Title: Protein content of mouse MBEC4 brain microvascular endothelial cells in normal medium [1-499 of 5994]

MBEC4 is a mouse brain capillary endothelial cell line used to model the blood-brain barrier, whose endothelial cells carry the transporters that move amino acids and nutrients from blood into brain. These cells were grown in normal, arginine-containing medium with DMSO as the vehicle control, and whole cells were analysed by label-free data-independent acquisition mass spectrometry.

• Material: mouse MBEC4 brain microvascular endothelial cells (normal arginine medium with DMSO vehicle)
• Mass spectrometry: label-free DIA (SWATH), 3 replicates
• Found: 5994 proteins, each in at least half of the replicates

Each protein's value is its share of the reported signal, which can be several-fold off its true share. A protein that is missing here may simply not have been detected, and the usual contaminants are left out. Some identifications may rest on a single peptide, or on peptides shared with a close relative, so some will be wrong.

rank,gene name,protein,share (ppm)
1,H2bc14/H2bc3/H2bc4/…,Histone H2B type 1-M,17000
2,H3-3a/H3-5/H3c2/…,Histone H3.3,14000
3,H2ac12/H2ac7/H2ac15/…,Histone H2A type 1-H,12000
4,H4c1,Histone H4,11000
5,Eef1a1,Elongation factor 1-alpha 1,8600
6,H1-3,Histone H1.3,8100
7,Acta2/Actg2/Acta1/…,"Actin, aortic smooth muscle",7800
8,Actb/Actg1,"Actin, cytoplasmic 1",7800
9,Gapdh,Glyceraldehyde-3-phosphate dehydrogenase,6000
10,Ywhae,14-3-3 protein epsilon,5900
11,Hsp90aa1/Hsp90ab1,Heat shock protein HSP 90-alpha,5400
12,Nme2,Nucleoside diphosphate kinase B,5200
13,Hspa5,Endoplasmic reticulum chaperone BiP,5100
14,Pkm,Pyruvate kinase PKM,5000
15,Tuba1c/Tuba1b/Tuba3a/…,Tubulin alpha-1C chain,4700
16,Hsp90b1,Endoplasmin,4700
17,Ran,GTP-binding nuclear protein Ran,4600
18,H1-5,Histone H1.5,4500
19,Vim,Vimentin,4400
20,Hspa8,Heat shock cognate 71 kDa protein,4300
21,Tubal3/Tuba1c/Tuba1b/…,Tubulin alpha chain-like 3,4300
22,Lgals1,Galectin-1,4200
23,Eef2,Elongation factor 2,4100
24,Tubb2a/Tubb5/Tubb2b/…,Tubulin beta-2A chain,3800
25,Ahnak,AHNAK nucleoprotein (desmoyokin),3700
26,Ppia,Peptidyl-prolyl cis-trans isomerase A,3600
27,Ldha,L-lactate dehydrogenase A chain,3500
28,Calr,Calreticulin,3400
29,Eno1,Alpha-enolase,3300
30,S100a6,Protein S100-A6,3300
31,Cfl1/Cfl2,Cofilin-1,3300
32,Actbl2/Actb/Actg1,Beta-actin-like protein 2,3300
33,Ywhaz,14-3-3 protein zeta/delta,3300
34,Hspe1,"10 kDa heat shock protein, mitochondrial",3200
35,Prdx1,Peroxiredoxin-1,3100
36,H1-4,Histone H1.4,3100
37,Pgk1,Phosphoglycerate kinase 1,3000
38,Slc25a31/Slc25a4/Slc25a5,ADP/ATP translocase 4,2900
39,Trap1,"Heat shock protein 75 kDa, mitochondrial",2900
40,Npm1,Nucleophosmin,2800
41,Sod1,Superoxide dismutase [Cu-Zn],2800
42,Rps25,Small ribosomal subunit protein eS25,2800
43,H1-1,Histone H1.1,2700
44,Mif,Macrophage migration inhibitory factor,2700
45,Rps13,Small ribosomal subunit protein uS15,2700
46,Rab1b/Rab1a,Ras-related protein Rab-1B,2700
47,Rpl27a,Large ribosomal subunit protein uL15,2500
48,Ncl,Nucleolin,2500
49,Calm1/Calm3/Calm2,Calmodulin-1,2500
50,Tubb5/Tubb4a/Tubb4b,Tubulin beta-5 chain,2500
51,Ubb/Uba52/Rps27a/…,Polyubiquitin-B,2400
52,Rplp2,Large ribosomal subunit protein P2,2400
53,Rps26,Small ribosomal subunit protein eS26,2400
54,Rack1,Small ribosomal subunit protein RACK1,2400
55,Serpinh1,Serpin H1,2300
56,Rps2,Small ribosomal subunit protein uS5,2300
57,Rpl6,Large ribosomal subunit protein eL6,2300
58,Rps6,Small ribosomal subunit protein eS6,2200
59,Eef1g,Elongation factor 1-gamma,2100
60,Mdh2,"Malate dehydrogenase, mitochondrial",2100
61,Rps4x,Small ribosomal subunit protein eS4,2100
62,Phgdh,D-3-phosphoglycerate dehydrogenase,2100
63,Rpl38,Large ribosomal subunit protein eL38,2100
64,Rps3a,Small ribosomal subunit protein eS1,2100
65,Atp5f1a,"ATP synthase F(1) complex subunit alpha, mitochondrial",2100
66,Hspd1,"60 kDa heat shock protein, mitochondrial",2000
67,Pfn1,Profilin-1,2000
68,Txn,Thioredoxin,2000
69,S100a4,Protein S100-A4,2000
70,Rps14,Small ribosomal subunit protein uS11,2000
71,Ptges3,Prostaglandin E synthase 3,2000
72,Pdia3,Protein disulfide-isomerase A3,2000
73,Tpi1,Triosephosphate isomerase,2000
74,S100a10,Protein S100-A10,2000
75,Rpsa,Small ribosomal subunit protein uS2,1900
76,Eif4a1,Eukaryotic initiation factor 4A-I,1900
77,Rps15a,Small ribosomal subunit protein uS8,1900
78,Psap,Prosaposin,1900
79,Rps21,Small ribosomal subunit protein eS21,1800
80,Msn,Moesin,1800
81,Psat1,Phosphoserine aminotransferase,1800
82,Rps8,Small ribosomal subunit protein eS8,1800
83,Eif5a2/Eif5a,Eukaryotic translation initiation factor 5A-2,1800
84,Rpl34,Large ribosomal subunit protein eL34,1800
85,Cs,"Citrate synthase, mitochondrial",1800
86,Hmgb1/Hmgb2,High mobility group protein B1,1800
87,Rpl13,Large ribosomal subunit protein eL13,1800
88,Rpl4,Large ribosomal subunit protein uL4,1700
89,Atp5f1b,"ATP synthase F(1) complex catalytic subunit beta, mitochondrial",1700
90,Anxa2,Annexin A2,1700
91,Eef1d,Elongation factor 1-delta,1700
92,Arpc5,Actin-related protein 2/3 complex subunit 5,1700
93,Rpl10a,Large ribosomal subunit protein uL1,1700
94,Anxa5,Annexin A5,1700
95,Rpl26,Large ribosomal subunit protein uL24,1700
96,Eef1b,Elongation factor 1-beta,1700
97,Hnrnpk,Heterogeneous nuclear ribonucleoprotein K,1700
98,Hnrnpa2b1,Heterogeneous nuclear ribonucleoproteins A2/B1,1700
99,Rps12,Small ribosomal subunit protein eS12,1700
100,Hnrnpu,Heterogeneous nuclear ribonucleoprotein U,1700
101,Anxa3,Annexin A3,1700
102,Aldoa,Fructose-bisphosphate aldolase A,1600
103,Pgam1,Phosphoglycerate mutase 1,1600
104,Hnrnpd,Heterogeneous nuclear ribonucleoprotein D0,1600
105,Fscn1,Fascin,1600
106,H2az2/H2az1,Histone H2A.V,1600
107,Rps9,Small ribosomal subunit protein uS4,1600
108,Rplp0,Large ribosomal subunit protein uL10,1600
109,Rps20,Small ribosomal subunit protein uS10,1600
110,Rpl27,Large ribosomal subunit protein eL27,1600
111,Rab33b,Ras-related protein Rab-33B,1600
112,H2ac21/H2ax,Histone H2A type 2-B,1600
113,Rps16,Small ribosomal subunit protein uS9,1600
114,Flna,Filamin-A,1500
115,Rpl23a,Large ribosomal subunit protein uL23,1500
116,Rps3,Small ribosomal subunit protein uS3,1500
117,Prdx2,Peroxiredoxin-2,1500
118,Actn4,Alpha-actinin-4,1400
119,Prdx4,Peroxiredoxin-4,1400
120,Shmt2,"Serine hydroxymethyltransferase, mitochondrial",1400
121,Rpl17,Large ribosomal subunit protein uL22,1400
122,Rpl13a,Large ribosomal subunit protein uL13,1400
123,Rps19,Small ribosomal subunit protein eS19,1400
124,Rpl35,Large ribosomal subunit protein uL29,1400
125,Uba1y/Uba1,Ubiquitin-like modifier-activating enzyme 1 Y,1400
126,Banf1,Barrier-to-autointegration factor,1400
127,Hnrnpc,Heterogeneous nuclear ribonucleoproteins C1/C2,1400
128,Slc25a4,ADP/ATP translocase 1,1300
129,Hnrnpf,Heterogeneous nuclear ribonucleoprotein F,1300
130,Rpl3/Rpl3l,Large ribosomal subunit protein uL3,1300
131,Rpl7,Large ribosomal subunit protein uL30,1300
132,Rpl18,Large ribosomal subunit protein eL18,1300
133,Myl6,Myosin light polypeptide 6,1300
134,Rps18,Small ribosomal subunit protein uS13,1300
135,Aars1,"Alanine--tRNA ligase, cytoplasmic",1300
136,Pcbp1,Poly(rC)-binding protein 1,1300
137,Rpl7a,Large ribosomal subunit protein eL8,1300
138,Myh9,Myosin-9,1300
139,Rab7a,Ras-related protein Rab-7a,1300
140,Rpl11,Large ribosomal subunit protein uL5,1200
141,Cct4,T-complex protein 1 subunit delta,1200
142,Rpl14,Large ribosomal subunit protein eL14,1200
143,Srsf3,Serine/arginine-rich splicing factor 3,1200
144,Smc4,Structural maintenance of chromosomes protein 4,1200
145,Rpl31,Large ribosomal subunit protein eL31,1200
146,Ywhag,14-3-3 protein gamma,1200
147,Clic1,Chloride intracellular channel protein 1,1200
148,Hint1,Adenosine 5'-monophosphoramidase HINT1,1200
149,Cct2,T-complex protein 1 subunit beta,1200
150,Prdx5,"Peroxiredoxin-5, mitochondrial",1200
151,Hspa9,"Stress-70 protein, mitochondrial",1200
152,Tpm1,Tropomyosin alpha-1 chain,1200
153,Hnrnpab,Heterogeneous nuclear ribonucleoprotein A/B,1200
154,Rps7,Small ribosomal subunit protein eS7,1200
155,Slc25a3,Solute carrier family 25 member 3,1200
156,Stip1,Stress-induced-phosphoprotein 1,1200
157,Pcbp2,Poly(rC)-binding protein 2,1200
158,Rplp1,Large ribosomal subunit protein P1,1200
159,Rpl21,Large ribosomal subunit protein eL21,1100
160,Rpl22,Large ribosomal subunit protein eL22,1100
161,Nexn,Nexilin,1100
162,Flnb,Filamin-B,1100
163,Pa2g4,Proliferation-associated protein 2G4,1100
164,Slc3a2,Amino acid transporter heavy chain SLC3A2,1100
165,Pcna,Proliferating cell nuclear antigen,1100
166,Fau,Ubiquitin-like FUBI-ribosomal protein eS30 fusion protein,1100
167,Rps28,Small ribosomal subunit protein eS28,1100
168,Rpl5,Large ribosomal subunit protein uL18,1100
169,Cct7,T-complex protein 1 subunit eta,1100
170,Anxa1,Annexin A1,1100
171,Srsf2,Serine/arginine-rich splicing factor 2,1100
172,Lrp1,Prolow-density lipoprotein receptor-related protein 1,1100
173,Snu13,NHP2-like protein 1,1100
174,Ahcy,Adenosylhomocysteinase,1000
175,Rhoa/Rhoc/Rhob,Transforming protein RhoA,1000
176,Prdx6,Peroxiredoxin-6,1000
177,Rpl30,Large ribosomal subunit protein eL30,1000
178,Pttg1ip,Pituitary tumor-transforming gene 1 protein-interacting protein,1000
179,Rac1/Rac3/Rac2,Ras-related C3 botulinum toxin substrate 1,1000
180,Nme1,Nucleoside diphosphate kinase A,1000
181,Ube2n,Ubiquitin-conjugating enzyme E2 N,1000
182,Ppib,Peptidyl-prolyl cis-trans isomerase B,1000
183,Akr1b1,Aldo-keto reductase family 1 member B1,1000
184,Ddx39b,Spliceosome RNA helicase Ddx39b,1000
185,Got2,"Aspartate aminotransferase, mitochondrial",1000
186,Mdh1,"Malate dehydrogenase, cytoplasmic",1000
187,Ppa1,Inorganic pyrophosphatase,1000
188,Lmna,Prelamin-A/C,1000
189,Ube2z,Ubiquitin-conjugating enzyme E2 Z,1000
190,Fat1,FAT atypical cadherin 1,1000
191,Pabpc1l/Pabpc1,Polyadenylate-binding protein 1-like,1000
192,Tagln2,Transgelin-2,980
193,Cdk1,Cyclin-dependent kinase 1,970
194,Set,Protein SET,970
195,Ywhaq,14-3-3 protein theta,970
196,Rpl23,Large ribosomal subunit protein uL14,970
197,Tubb6/Tubb3,Tubulin beta-6 chain,960
198,Vcp,Transitional endoplasmic reticulum ATPase,950
199,Asns,Asparagine synthetase [glutamine-hydrolyzing],940
200,Alyref,THO complex subunit 4,930
201,Rpl15,Large ribosomal subunit protein eL15,930
202,Rpl32,Large ribosomal subunit protein eL32,920
203,Rap1a/Rap1b,Ras-related protein Rap-1A,910
204,Esd,S-formylglutathione hydrolase,910
205,Hnrnpa1,Heterogeneous nuclear ribonucleoprotein A1,910
206,Rpl24,Large ribosomal subunit protein eL24,910
207,Tkt,Transketolase,910
208,Wdr1,WD repeat-containing protein 1,910
209,Gna13,Guanine nucleotide-binding protein subunit alpha-13,900
210,Psma1,Proteasome subunit alpha type-1,900
211,Lamp1,Lysosome-associated membrane glycoprotein 1,890
212,Stmn1,Stathmin,890
213,Plec,Plectin,880
214,Calu,Calumenin,860
215,Rpl36,Large ribosomal subunit protein eL36,860
216,Cct6a,T-complex protein 1 subunit zeta,850
217,Cyb5r3,NADH-cytochrome b5 reductase 3,840
218,Gsn,Gelsolin,840
219,Cox4i1,"Cytochrome c oxidase subunit 4 isoform 1, mitochondrial",830
220,Tardbp,TAR DNA-binding protein 43,830
221,Sars1,"Serine--tRNA ligase, cytoplasmic",830
222,Fbl,rRNA 2'-O-methyltransferase fibrillarin,830
223,Phb1,Prohibitin 1,820
224,Rpl12,Large ribosomal subunit protein uL11,820
225,Rps15,Small ribosomal subunit protein uS19,820
226,Pdlim1,PDZ and LIM domain protein 1,810
227,Rps5,Small ribosomal subunit protein uS7,810
228,Rps11,Small ribosomal subunit protein uS17,800
229,Tcp1,T-complex protein 1 subunit alpha,800
230,Rpl18a,Large ribosomal subunit protein eL20,800
231,Ube2i,SUMO-conjugating enzyme UBC9,800
232,Lrrc59,Leucine-rich repeat-containing protein 59,790
233,Fus,RNA-binding protein FUS,790
234,Pebp1,Phosphatidylethanolamine-binding protein 1,790
235,Eif2s1,Eukaryotic translation initiation factor 2 subunit 1,790
236,Ywhah,14-3-3 protein eta,780
237,Hnrnpm,Heterogeneous nuclear ribonucleoprotein M,780
238,Prep,Prolyl endopeptidase,780
239,P4hb,Protein disulfide-isomerase,780
240,Ppp2r1a,Serine/threonine-protein phosphatase 2A 65 kDa regulatory subunit A alpha isoform,780
241,Hnrnpa3,Heterogeneous nuclear ribonucleoprotein A3,780
242,Srsf6,Serine/arginine-rich splicing factor 6,770
243,Ddx17,Probable ATP-dependent RNA helicase DDX17,770
244,Esyt2,Extended synaptotagmin-2,770
245,S100a11,Protein S100-A11,760
246,Ube2d2/Ube2d3,Ubiquitin-conjugating enzyme E2 D2,760
247,Rps27,Small ribosomal subunit protein eS27,760
248,Psma7,Proteasome subunit alpha type-7,750
249,Park7,Parkinson disease protein 7 homolog,750
250,Anp32b,Acidic leucine-rich nuclear phosphoprotein 32 family member B,750
251,Kpnb1,Importin subunit beta-1,750
252,Cox5b,"Cytochrome c oxidase subunit 5B, mitochondrial",740
253,Ranbp1,Ran-specific GTPase-activating protein,740
254,Fkbp2,Peptidyl-prolyl cis-trans isomerase FKBP2,740
255,Syncrip,Heterogeneous nuclear ribonucleoprotein Q,740
256,Cct8,T-complex protein 1 subunit theta,730
257,Ptms,Parathymosin,730
258,Glo1,Lactoylglutathione lyase,730
259,Vdac1,Non-selective voltage-gated ion channel VDAC1,730
260,Gdi2,Rab GDP dissociation inhibitor beta,720
261,Cct3,T-complex protein 1 subunit gamma,720
262,Srsf1,Serine/arginine-rich splicing factor 1,720
263,Rtn4,Reticulon-4,720
264,Vdac2,Non-selective voltage-gated ion channel VDAC2,720
265,Aga,N(4)-(beta-N-acetylglucosaminyl)-L-asparaginase,720
266,Idh2,"Isocitrate dehydrogenase [NADP], mitochondrial",710
267,Rpl35a,Large ribosomal subunit protein eL33,710
268,Rpl9,Large ribosomal subunit protein uL6,710
269,Cltc,Clathrin heavy chain 1,700
270,Cfl2,Cofilin-2,700
271,Phb2,Prohibitin-2,700
272,Hnrnpdl,Heterogeneous nuclear ribonucleoprotein D-like,690
273,Tmpo,"Lamina-associated polypeptide 2, isoforms alpha/zeta",690
274,Aldh1l2/Aldh1l1,Mitochondrial 10-formyltetrahydrofolate dehydrogenase,690
275,Rbbp7,Histone-binding protein RBBP7,690
276,Nutf2,Nuclear transport factor 2,680
277,Ndufb2,"NADH dehydrogenase [ubiquinone] 1 beta subcomplex subunit 2, mitochondrial",680
278,Rpl10,Large ribosomal subunit protein uL16,680
279,Psmd12,26S proteasome non-ATPase regulatory subunit 12,680
280,Rps17,Small ribosomal subunit protein eS17,680
281,Rps23,Small ribosomal subunit protein uS12,670
282,Vdac3,Non-selective voltage-gated ion channel VDAC3,670
283,Srsf7,Serine/arginine-rich splicing factor 7,660
284,Tpm4,Tropomyosin alpha-4 chain,660
285,Prdx3,"Thioredoxin-dependent peroxide reductase, mitochondrial",660
286,Rps10,Small ribosomal subunit protein eS10,660
287,Vat1,Synaptic vesicle membrane protein VAT-1 homolog,660
288,Atic,Bifunctional purine biosynthesis protein ATIC,660
289,Dbi,Acyl-CoA-binding protein,650
290,Psma4,Proteasome subunit alpha type-4,650
291,Sf3b1,Splicing factor 3B subunit 1,650
292,Pck2,"Phosphoenolpyruvate carboxykinase [GTP], mitochondrial",640
293,Prpf19,Pre-mRNA-processing factor 19,640
294,Fabp5,Fatty acid-binding protein 5,640
295,Eif2s3x/Eif2s3y,"Eukaryotic translation initiation factor 2 subunit 3, X-linked",640
296,Pdia6,Protein disulfide-isomerase A6,640
297,Canx,Calnexin,630
298,Ddx21,Nucleolar RNA helicase 2,630
299,Cap1/Cap2,Adenylyl cyclase-associated protein 1,630
300,Aprt,Adenine phosphoribosyltransferase,620
301,St13,Hsc70-interacting protein,610
302,Lmnb1,Lamin-B1,610
303,Nap1l1,Nucleosome assembly protein 1-like 1,610
304,Arpc4,Actin-related protein 2/3 complex subunit 4,610
305,Rnh1,Ribonuclease inhibitor,610
306,Abracl,Costars family protein ABRACL,610
307,Arhgdia,Rho GDP-dissociation inhibitor 1,610
308,Myl12b/Myl9,Myosin regulatory light chain 12B,600
309,Rcc2,Protein RCC2,600
310,Dld,"Dihydrolipoyl dehydrogenase, mitochondrial",600
311,Rbm3,RNA-binding protein 3,600
312,Septin7,Septin-7,590
313,Pdia4,Protein disulfide-isomerase A4,590
314,Hnrnpl,Heterogeneous nuclear ribonucleoprotein L,590
315,Cald1,Caldesmon 1,590
316,Pgd,"6-phosphogluconate dehydrogenase, decarboxylating",590
317,Eif4b,Eukaryotic translation initiation factor 4B,590
318,Rpl8,Large ribosomal subunit protein uL2,590
319,Rbmx/Rbmxl1,"RNA-binding motif protein, X chromosome",590
320,Ak2,"Adenylate kinase 2, mitochondrial",590
321,Hdgf,Hepatoma-derived growth factor,580
322,Gstm4/Gstm2,Glutathione S-transferase Mu 4,580
323,Rab11b/Rab11a,Ras-related protein Rab-11B,580
324,Nars1,"Asparagine--tRNA ligase, cytoplasmic",580
325,Ppid,Peptidyl-prolyl cis-trans isomerase D,580
326,Aco2,"Aconitate hydratase, mitochondrial",580
327,Rnmt,mRNA cap guanine-N(7) methyltransferase,580
328,Psph,Phosphoserine phosphatase,580
329,Actn1,Alpha-actinin-1,580
330,Dpp3,Dipeptidyl peptidase 3,580
331,Fasn,Fatty acid synthase,570
332,Sri,Sorcin,570
333,Ywhab,14-3-3 protein beta/alpha,570
334,Cox7c,"Cytochrome c oxidase subunit 7C, mitochondrial",570
335,Fkbp1a,Peptidyl-prolyl cis-trans isomerase FKBP1A,570
336,Msh6,DNA mismatch repair protein Msh6,570
337,Serbp1,SERPINE1 mRNA-binding protein 1,570
338,Hnrnph1,Heterogeneous nuclear ribonucleoprotein H,560
339,Cttn,Src substrate cortactin,560
340,Ganab,Neutral alpha-glucosidase AB,560
341,Rpl28,Large ribosomal subunit protein eL28,560
342,Mcm6,DNA replication licensing factor MCM6,560
343,Dpysl2,Dihydropyrimidinase-related protein 2,560
344,Rab5c/Rab5b/Rab5a,Ras-related protein Rab-5C,560
345,Nap1l4,Nucleosome assembly protein 1-like 4,560
346,Lasp1,LIM and SH3 domain protein 1,560
347,Prmt1,Protein arginine N-methyltransferase 1,560
348,Atp5f1c,"ATP synthase F(1) complex subunit gamma, mitochondrial",560
349,Rps27l/Rps27,Small ribosomal subunit protein eS27-like,560
350,Ptbp1,Polypyrimidine tract-binding protein 1,550
351,Lamp2,Lysosome-associated membrane glycoprotein 2,550
352,Acat2,"Acetyl-CoA acetyltransferase, cytosolic",550
353,Mcm5,DNA replication licensing factor MCM5,550
354,Tp53,Cellular tumor antigen p53,550
355,Sfpq,"Splicing factor, proline- and glutamine-rich",550
356,Arf5,ADP-ribosylation factor 5,550
357,Tecr,Very-long-chain enoyl-CoA reductase,550
358,Tpm3-rs7,"Tropomyosin 3, related sequence 7",550
359,Eif4e,Eukaryotic translation initiation factor 4E,540
360,Anxa6,Annexin A6,540
361,Cbx3,Chromobox protein homolog 3,540
362,Fdps,Farnesyl pyrophosphate synthase,540
363,Otub1,Ubiquitin thioesterase OTUB1,540
364,Eif6,Eukaryotic translation initiation factor 6,540
365,Mthfd1,"C-1-tetrahydrofolate synthase, cytoplasmic",530
366,Eif3d,Eukaryotic translation initiation factor 3 subunit D,530
367,Ybx2/Ybx1/Ybx3,Y-box-binding protein 2,530
368,Atp5po,"ATP synthase peripheral stalk subunit OSCP, mitochondrial",530
369,Ube2v2/Ube2v1,Ubiquitin-conjugating enzyme E2 variant 2,530
370,Ckap4,Cytoskeleton-associated protein 4,530
371,Ndufs2,"NADH dehydrogenase [ubiquinone] iron-sulfur protein 2, mitochondrial",520
372,Psma3,Proteasome subunit alpha type-3,520
373,Tars1,"Threonine--tRNA ligase 1, cytoplasmic",520
374,Ank3,Ankyrin-3,520
375,Basp1,Brain acid soluble protein 1,520
376,Cct5,T-complex protein 1 subunit epsilon,510
377,Sumo2/Sumo3,Small ubiquitin-related modifier 2,510
378,Khdrbs3/Khdrbs2/Khdrbs1,"KH domain-containing, RNA-binding, signal transduction-associated protein 3",510
379,Nasp,Nuclear autoantigenic sperm protein,510
380,Psmb4,Proteasome subunit beta type-4,510
381,Dlat,"Dihydrolipoyllysine-residue acetyltransferase component of pyruvate dehydrogenase complex, mitochondrial",510
382,Tpt1,Translationally-controlled tumor protein,510
383,Sub1,Activated RNA polymerase II transcriptional coactivator p15,510
384,Ddx5,Probable ATP-dependent RNA helicase DDX5,510
385,Cse1l,Exportin-2,510
386,Flnc,Filamin-C,500
387,Atp5f1d,"ATP synthase F(1) complex subunit delta, mitochondrial",500
388,Tcea1,Transcription elongation factor A protein 1,500
389,Rab1a,Ras-related protein Rab-1A,500
390,Rpl19,Large ribosomal subunit protein eL19,490
391,Acly,ATP-citrate synthase,490
392,Cand1,Cullin-associated NEDD8-dissociated protein 1,490
393,Hspa4,Heat shock 70 kDa protein 4,490
394,Lgals3,Galectin-3,490
395,Eloc,Elongin-C,490
396,Gsto1,Glutathione S-transferase omega-1,490
397,Rpl39,Large ribosomal subunit protein eL39,490
398,D1Pas1/Ddx4/Ddx3y/…,Putative ATP-dependent RNA helicase Pl10,490
399,Rad23b,UV excision repair protein RAD23 homolog B,490
400,Oat,"Ornithine aminotransferase, mitochondrial",480
401,Srm,Spermidine synthase,480
402,Psmc1,26S proteasome regulatory subunit 4,480
403,Rpn1,Dolichyl-diphosphooligosaccharide--protein glycosyltransferase subunit 1,480
404,Cars1,"Cysteine--tRNA ligase, cytoplasmic",480
405,Mcm3,DNA replication licensing factor MCM3,480
406,Arf3/Arf2/Arf1,ADP-ribosylation factor 3,480
407,Macroh2a1,Core histone macro-H2A.1,480
408,Prps1/Prps2,Ribose-phosphate pyrophosphokinase 1,480
409,Atp1a1,Sodium/potassium-transporting ATPase subunit alpha-1,480
410,Mthfd1l,"Monofunctional C1-tetrahydrofolate synthase, mitochondrial",480
411,Cstb,Cystatin-B,480
412,Iars1,"Isoleucine--tRNA ligase, cytoplasmic",480
413,Oxct1,"Succinyl-CoA:3-ketoacid coenzyme A transferase 1, mitochondrial",480
414,Hp1bp3,Heterochromatin protein 1-binding protein 3,480
415,Eprs1,Bifunctional glutamate/proline--tRNA ligase,480
416,Arpc3,Actin-related protein 2/3 complex subunit 3,480
417,Gars1,Glycine--tRNA ligase,480
418,Atp5mf,"ATP synthase F(0) complex subunit f, mitochondrial",470
419,Vps35,Vacuolar protein sorting-associated protein 35,470
420,Naca,"Nascent polypeptide-associated complex subunit alpha, muscle-specific form",470
421,Dhx9,ATP-dependent RNA helicase A,470
422,Snrpn/Snrpb,Small nuclear ribonucleoprotein-associated protein N,470
423,Sarnp,SAP domain-containing ribonucleoprotein,470
424,Mcm2,DNA replication licensing factor MCM2,470
425,Septin2,Septin-2,470
426,Mcm7,DNA replication licensing factor MCM7,470
427,Snrpd3,Small nuclear ribonucleoprotein Sm D3,470
428,Cox6c,Cytochrome c oxidase subunit 6C,460
429,Tpm3,Tropomyosin alpha-3 chain,460
430,Impdh2,Inosine-5'-monophosphate dehydrogenase 2,460
431,Pgrmc2,Membrane-associated progesterone receptor component 2,460
432,Psmd14,26S proteasome non-ATPase regulatory subunit 14,460
433,Mybbp1a,Myb-binding protein 1A,460
434,Eif5b,Eukaryotic translation initiation factor 5B,460
435,Fen1,Flap endonuclease 1,460
436,Dynll1/Dynll2,"Dynein light chain 1, cytoplasmic",460
437,Dlst,"Dihydrolipoyllysine-residue succinyltransferase component of 2-oxoglutarate dehydrogenase complex, mitochondrial",460
438,Khsrp,Far upstream element-binding protein 2,450
439,Psmb6,Proteasome subunit beta type-6,450
440,Coro1b,Coronin-1B,450
441,Dst,Dystonin,450
442,Psmc2,26S proteasome regulatory subunit 7,450
443,Trim28,Transcription intermediary factor 1-beta,450
444,Pds5a,Sister chromatid cohesion protein PDS5 homolog A,450
445,Acot9/Acot10,"Acyl-coenzyme A thioesterase 9, mitochondrial",450
446,Txndc17,Thioredoxin domain-containing protein 17,440
447,Vars1,Valine--tRNA ligase,440
448,Snrpd1,Small nuclear ribonucleoprotein Sm D1,440
449,Adh5,Alcohol dehydrogenase class-3,440
450,Idh3b,Isocitrate dehydrogenase,440
451,Cdc42,Cell division control protein 42 homolog,440
452,Atp5me,"ATP synthase F(0) complex subunit e, mitochondrial",440
453,Ddx39a,ATP-dependent RNA helicase DDX39A,440
454,Psmd13,26S proteasome non-ATPase regulatory subunit 13,440
455,Dnajb4,DnaJ homolog subfamily B member 4,440
456,Snx12,Sorting nexin-12,440
457,Prkcsh,Glucosidase 2 subunit beta,430
458,Dstn,Destrin,430
459,Tufm,"Elongation factor Tu, mitochondrial",430
460,Itgb1,Integrin beta-1,430
461,Paics,Bifunctional phosphoribosylaminoimidazole carboxylase/phosphoribosylaminoimidazole succinocarboxamide synthetase,430
462,Snrnp70,U1 small nuclear ribonucleoprotein 70 kDa,430
463,Uqcrc1,"Cytochrome b-c1 complex subunit 1, mitochondrial",430
464,Pgrmc1,Membrane-associated progesterone receptor component 1,430
465,Cyc1,"Cytochrome c1, heme protein, mitochondrial",430
466,Skp1,S-phase kinase-associated protein 1,430
467,Ddost,Dolichyl-diphosphooligosaccharide--protein glycosyltransferase 48 kDa subunit,420
468,Elavl1,ELAV-like protein 1,420
469,Yars1,"Tyrosine--tRNA ligase, cytoplasmic",420
470,Hars2/Hars1,"Histidine--tRNA ligase, mitochondrial",420
471,Sec61a1,Protein transport protein Sec61 subunit alpha isoform 1,420
472,Ssb,Lupus La protein homolog,420
473,Mtpn,Myotrophin,420
474,U2af2,Splicing factor U2AF 65 kDa subunit,420
475,Ptbp2,Polypyrimidine tract-binding protein 2,420
476,Mcm4,DNA replication licensing factor MCM4,410
477,Vps29,Vacuolar protein sorting-associated protein 29,410
478,Dek,Protein DEK,410
479,Edf1,Endothelial differentiation-related factor 1,410
480,Eif4h,Eukaryotic translation initiation factor 4H,410
481,Ehd1/Ehd3,EH domain-containing protein 1,410
482,Gnb1/Gnb2,Guanine nucleotide-binding protein G(I)/G(S)/G(T) subunit beta-1,410
483,Psmb1,Proteasome subunit beta type-1,410
484,Pgp,Glycerol-3-phosphate phosphatase,410
485,Nsdhl,"Sterol-4-alpha-carboxylate 3-dehydrogenase, decarboxylating",410
486,Sacm1l,Phosphatidylinositol-3-phosphatase SAC1,410
487,Slc7a5,Large neutral amino acids transporter small subunit 1,410
488,Nop56,Nucleolar protein 56,410
489,Rras2,Ras-related protein R-Ras2,410
490,Timm13,Mitochondrial import inner membrane translocase subunit Tim13,410
491,Gspt1,Eukaryotic peptide chain release factor GTP-binding subunit ERF3A,410
492,Taldo1,Transaldolase,400
493,Ctnna2/Ctnna1,Catenin alpha-2,400
494,Stt3a,Dolichyl-diphosphooligosaccharide--protein glycosyltransferase subunit STT3A,400
495,Api5,Apoptosis inhibitor 5,400
496,Dctn2,Dynactin subunit 2,400
497,Ddx19a,ATP-dependent RNA helicase DDX19A,400
498,Dars1,"Aspartate--tRNA ligase, cytoplasmic",400
499,Lta4h,Leukotriene A-4 hydrolase,400

The most abundant proteins are core histones, translation elongation factors, actins, tubulins, glycolytic enzymes such as GAPDH, pyruvate kinase and enolase, and chaperones such as HSP90, BiP and endoplasmin, as expected of a whole-cell lysate. Vimentin and galectin-1 also rank high, in keeping with a cultured mesenchymal-like endothelial line.